Title: ACP5 – Acyl carrier protein 5, chloroplastic in Arabidopsis thaliana [O04652]

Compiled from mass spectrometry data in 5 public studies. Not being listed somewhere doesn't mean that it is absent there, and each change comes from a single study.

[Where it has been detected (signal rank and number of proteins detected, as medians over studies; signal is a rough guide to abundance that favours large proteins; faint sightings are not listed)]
• cultured cells — no. 670 of 2800 (1 study)
• dry seed — no. 870 of 2800 (1 study)
• seed — no. 3000 of 7800 (1 study)

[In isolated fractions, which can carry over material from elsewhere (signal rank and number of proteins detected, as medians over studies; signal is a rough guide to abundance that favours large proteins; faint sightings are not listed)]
• seed, monosomes — no. 670 of 5900 (1 study)
• cell suspension culture, soluble fraction — no. 1100 of 6000 (1 study)
• seed, polysomes — no. 1600 of 5300 (1 study)